**Antibiotic cocktail versus plain water: positive-ion serum metabolites in air-exposed male C57BL/6J mice**

Male C57BL/6J mice drank water containing ampicillin, neomycin, metronidazole and vancomycin for two weeks, a regimen that strongly depletes gut bacteria, and were compared with mice drinking plain water. Both groups then spent three hours in ambient air and were bled 24 hours later. Serum metabolites were measured by liquid chromatography with positive-mode electrospray mass spectrometry.

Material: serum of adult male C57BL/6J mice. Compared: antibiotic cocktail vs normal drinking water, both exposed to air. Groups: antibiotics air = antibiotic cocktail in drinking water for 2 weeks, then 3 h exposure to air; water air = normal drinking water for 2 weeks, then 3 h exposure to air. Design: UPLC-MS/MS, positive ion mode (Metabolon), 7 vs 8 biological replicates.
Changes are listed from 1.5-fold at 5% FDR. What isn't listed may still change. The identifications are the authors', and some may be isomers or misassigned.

Of 186 compounds tested, 16 were higher and 22 lower in “antibiotics air” than in “water air”.

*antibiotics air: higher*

| compound | fold |
| --- | --- |
| Nicotinic acid riboside | 4x |
| Heme | 3.9x |
| 1-(3-Aminopropyl)-2-pyrrolidone | 3x |
| Corticosterone | 2.6x |
| Glycylvaline | 2.4x |
| Daidzein | 2.3x |
| Spermidine | 2.2x |
| Acisoga | 2.2x |
| Indolelactic acid | 2x |
| 4-Acetamidobutanoic acid | 2x |
| Picolinic acid | 2x |
| Ergothioneine | 1.9x |
| CAR 18:1 | 1.8x |
| Glycylleucine | 1.8x |
| N-Acetyl-3-methylhistidine (tentative) | 1.8x |
| 5-Hydroxyindoleacetic acid | 1.6x |

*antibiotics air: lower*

| molecule | fold |
| --- | --- |
| Indolepropionic acid | 69x |
| Adenosine | 5.8x |
| N-Methylproline | 4.4x |
| Oxindole | 4.4x |
| Methyl glucopyranoside | 2.7x |
| Tiglylglycine | 2.6x |
| gamma-Glutamylglutamine | 2.4x |
| N-Acetylglutamine | 2.3x |
| Phenylacetylglycine | 2.3x |
| gamma-Glutamylglutamic acid | 2.2x |
| Ophthalmic acid | 2x |
| gamma-Glutamylmethionine | 1.8x |
| Cysteine-glutathione disulfide | 1.6x |
| CAR 3:0 | 1.6x |
| N-Acetylasparagine | 1.6x |
| CAR 4:0 | 1.6x |
| gamma-Glutamyltyrosine | 1.6x |
| Dimethylglycine | 1.6x |
| gamma-Glutamylleucine | 1.6x |
| gamma-Glutamylthreonine (tentative) | 1.5x |
| gamma-Glutamylalanine | 1.5x |
| LPC 16:1 (tentative) | 1.5x |

Indolepropionic acid, which is made from tryptophan by gut Clostridia, shows by far the largest drop, and other bacterial products such as phenylacetylglycine and oxindole also fall. Corticosterone is higher in antibiotic-treated mice, which may reflect stress or altered drinking on medicated water. The rise in heme could partly reflect haemolysis during blood collection.